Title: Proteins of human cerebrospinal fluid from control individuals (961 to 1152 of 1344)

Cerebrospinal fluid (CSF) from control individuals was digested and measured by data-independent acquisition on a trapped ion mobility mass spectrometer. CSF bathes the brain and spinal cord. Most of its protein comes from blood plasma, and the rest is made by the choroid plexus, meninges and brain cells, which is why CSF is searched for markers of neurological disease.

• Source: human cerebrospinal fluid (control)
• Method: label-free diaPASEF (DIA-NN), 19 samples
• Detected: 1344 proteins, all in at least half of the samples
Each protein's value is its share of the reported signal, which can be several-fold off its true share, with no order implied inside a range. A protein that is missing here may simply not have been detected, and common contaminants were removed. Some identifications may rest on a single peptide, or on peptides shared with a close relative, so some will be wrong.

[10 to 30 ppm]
Gene	Description
ADAM15	Disintegrin and metalloproteinase domain-containing protein 15
ADAMTS3	A disintegrin and metalloproteinase with thrombospondin motifs 3
ADGRG1	Adhesion G-protein coupled receptor G1
ADIPOQ	Adiponectin
AGA	N(4)-(beta-N-acetylglucosaminyl)-L-asparaginase
ANGPTL2	Angiopoietin-related protein 2
ANPEP	Aminopeptidase N
ANTXR1	Anthrax toxin receptor 1
ANXA2	Annexin A2
AQP4	Aquaporin-4
ARSA	Arylsulfatase A
B3GNT9	UDP-GlcNAc:betaGal beta-1,3-N-acetylglucosaminyltransferase 9
BMP1	Bone morphogenetic protein 1
BMPR2	Bone morphogenetic protein receptor type-2
BOC	Brother of CDO
C1QL1	C1q-related factor
CACNA2D3	Voltage-dependent calcium channel subunit alpha-2/delta-3
CBR1	Carbonyl reductase [NADPH] 1
CCL14	C-C motif chemokine 14
CD209	CD209 antigen
CFL1	Cofilin-1
COTL1	Coactosin-like protein
COX16	Cytochrome c oxidase assembly protein COX16 homolog, mitochondrial
CPM	Carboxypeptidase M
CRABP1	Cellular retinoic acid-binding protein 1
CRB2	Protein crumbs homolog 2
CRIM1	Cysteine-rich motor neuron 1 protein
CRISP3	Cysteine-rich secretory protein 3
DGCR2	Integral membrane protein DGCR2/IDD
DLD	Dihydrolipoyl dehydrogenase, mitochondrial
EPHB2	Ephrin type-B receptor 2
EPHB3	Ephrin type-B receptor 3
EXT1	Exostosin-1
FCGR2A	Low affinity immunoglobulin gamma Fc region receptor II-a
FTH1	Ferritin heavy chain
FUT11	GDP-fucose protein O-fucosyltransferase 4
GASK1A	Golgi-associated kinase 1A
GDF11	Growth/differentiation factor 11
GLRX	Glutaredoxin-1
GMFB	Glia maturation factor beta
HSPE1	10 kDa heat shock protein, mitochondrial
HYAL1	Hyaluronidase-1
ICAM2	Intercellular adhesion molecule 2
IGHV1-2	Immunoglobulin heavy variable 1-2
IGHV3-16	Probable non-functional immunoglobulin heavy variable 3-16
IGSF1	Immunoglobulin superfamily member 1
LOXL1	Lysyl oxidase homolog 1
LRRC4	Leucine-rich repeat-containing protein 4
LRRN1	Leucine-rich repeat neuronal protein 1
LRRTM2	Leucine-rich repeat transmembrane neuronal protein 2
LTBP3	Latent-transforming growth factor beta-binding protein 3
MAN2B2	Epididymis-specific alpha-mannosidase
MARCO	Macrophage receptor MARCO
MFAP2	Microfibrillar-associated protein 2
MGAT5	Alpha-1,6-mannosylglycoprotein 6-beta-N-acetylglucosaminyltransferase A
MYRF	Myelin regulatory factor
PEPD	Xaa-Pro dipeptidase
PPIC	Peptidyl-prolyl cis-trans isomerase C
PREP	Prolyl endopeptidase
PRG2	Bone marrow proteoglycan
PRRT2	Proline-rich transmembrane protein 2
RBP3	Retinol-binding protein 3
REG1A	Lithostathine-1-alpha
RNH1	Ribonuclease inhibitor
ROBO2	Roundabout homolog 2
SAA2	Serum amyloid A-2 protein
SCUBE1	Signal peptide, CUB and EGF-like domain-containing protein 1
SELENOM	Selenoprotein M
SERPINA10	Protein Z-dependent protease inhibitor
SPRN	Shadow of prion protein
TGFBR2	TGF-beta receptor type-2
THBS1	Thrombospondin-1
TIE1	Tyrosine-protein kinase receptor Tie-1
TINAGL1	Tubulointerstitial nephritis antigen-like
TKT	Transketolase
TNFRSF12A	Tumor necrosis factor receptor superfamily member 12A
TPBG	Trophoblast glycoprotein
UBE2L3	Ubiquitin-conjugating enzyme E2 L3
UBE2N	Ubiquitin-conjugating enzyme E2 N
VNN1	Pantetheinase
YWHAB	14-3-3 protein beta/alpha
ZP2	Zona pellucida sperm-binding protein 2

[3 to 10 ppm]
Gene	Description
A4GALT	Lactosylceramide 4-alpha-galactosyltransferase
ABHD14B	Putative protein-lysine deacylase ABHD14B
ACYP1	Acylphosphatase-1
ADAMDEC1	ADAM DEC1
ADAMTS2	A disintegrin and metalloproteinase with thrombospondin motifs 2
ADAMTSL2	ADAMTS-like protein 2
AKR1A1	Aldo-keto reductase family 1 member A1
ALDH1A1	Aldehyde dehydrogenase 1A1
ANGPTL1	Angiopoietin-related protein 1
ARMH4	Armadillo-like helical domain-containing protein 4
ASTN1	Astrotactin-1
ATP1B2	Sodium/potassium-transporting ATPase subunit beta-2
AVP	Vasopressin-neurophysin 2-copeptin
BAMBI	BMP and activin membrane-bound inhibitor homolog
CA14	Carbonic anhydrase 14
CANX	Calnexin
CCER2	Coiled-coil domain-containing glutamate-rich protein 2
CD200	OX-2 membrane glycoprotein
CD46	Membrane cofactor protein
CD5L	CD5 antigen-like
CDH22	Cadherin-22
CDH7	Cadherin-7
CEL	Bile salt-activated lipase
CHID1	Chitinase domain-containing protein 1
CHST3	Carbohydrate sulfotransferase 3
CLMP	CXADR-like membrane protein
CLSTN2	Calsyntenin-2
CNTN5	Contactin-5
COL12A1	Collagen alpha-1(XII) chain
COL21A1	Collagen alpha-1(XXI) chain
CPD	Carboxypeptidase D
CRISPLD1	Cysteine-rich secretory protein LCCL domain-containing 1
CSF2RA	Granulocyte-macrophage colony-stimulating factor receptor subunit alpha
CXADR	Coxsackievirus and adenovirus receptor
DMKN	Dermokine
ENPP4	Bis(5'-adenosyl)-triphosphatase ENPP4
EPHA6	Ephrin type-A receptor 6
ERBB4	Receptor tyrosine-protein kinase erbB-4
ERP44	Endoplasmic reticulum resident protein 44
EXT2	Exostosin-2
F11	Coagulation factor XI
FGFBP2	Fibroblast growth factor-binding protein 2
FKRP	Ribitol 5-phosphate transferase FKRP
FLRT1	Leucine-rich repeat transmembrane protein FLRT1
FSCN1	Fascin
FZD8	Frizzled-8
GFRA3	GDNF family receptor alpha-3
GLDN	Gliomedin
GLO1	Lactoylglutathione lyase
GLOD4	Glyoxalase domain-containing protein 4
GSS	Glutathione synthetase
H2BC11	Histone H2B type 1-J
HLA-DRB1	HLA class II histocompatibility antigen, DRB1 beta chain
IFI30	Gamma-interferon-inducible lysosomal thiol reductase
IGFBPL1	Insulin-like growth factor-binding protein-like 1
IGLV2-18	Immunoglobulin lambda variable 2-18
IGLV3-10	Immunoglobulin lambda variable 3-10
INAFM2	Putative transmembrane protein INAFM2
JAG1	Protein jagged-1
LAMA4	Laminin subunit alpha-4
LAYN	Layilin
LILRA2	Leukocyte immunoglobulin-like receptor subfamily A member 2
LILRB4	Leukocyte immunoglobulin-like receptor subfamily B member 4
LIPA	Lysosomal acid lipase/cholesteryl ester hydrolase
LRP8	Low-density lipoprotein receptor-related protein 8
MASP2	Mannan-binding lectin serine protease 2
MATN2	Matrilin-2
NLGN4X	Neuroligin-4, X-linked
PBXIP1	Pre-B-cell leukemia transcription factor-interacting protein 1
PCYOX1	Prenylcysteine oxidase 1
PDIA4	Protein disulfide-isomerase A4
PDIA6	Protein disulfide-isomerase A6
PGM1	Phosphoglucomutase-1
PIGR	Polymeric immunoglobulin receptor
PITHD1	PITH domain-containing protein 1
PLAUR	Urokinase plasminogen activator surface receptor
PLBD2	Putative phospholipase B-like 2
PPP5C	Serine/threonine-protein phosphatase 5
PSAT1	Phosphoserine aminotransferase
PXDN	Peroxidasin homolog
RCN1	Reticulocalbin-1
RGN	Regucalcin
RNASE2	Non-secretory ribonuclease
ROBO4	Roundabout homolog 4
RTN4RL1	Reticulon-4 receptor-like 1
SCN3B	Sodium channel regulatory subunit beta-3
SDC1	Syndecan-1
SDCBP	Syntenin-1
SELENOF	Selenoprotein F
SERPINB6	Serpin B6
SHISA7	Protein shisa-7
SMPD1	Sphingomyelin phosphodiesterase
STX12	Syntaxin-12
STX7	Syntaxin-7
TAC3	Tachykinin-3
TAGLN3	Transgelin-3
TBCA	Tubulin-specific chaperone A
TMED4	Transmembrane emp24 domain-containing protein 4
TMEM132E	Transmembrane protein 132E
TNFRSF14	Tumor necrosis factor receptor superfamily member 14
TNFRSF1A	Tumor necrosis factor receptor superfamily member 1A
TOMM70	Mitochondrial import receptor subunit TOM70
TXNDC5	Thioredoxin domain-containing protein 5
UBE2K	Ubiquitin-conjugating enzyme E2 K
UBE2V1	Ubiquitin-conjugating enzyme E2 variant 1
UCHL1	Ubiquitin carboxyl-terminal hydrolase isozyme L1
VAPA	Vesicle-associated membrane protein-associated protein A
VMO1	Vitelline membrane outer layer protein 1 homolog
WDR1	WD repeat-containing protein 1
YWHAH	14-3-3 protein eta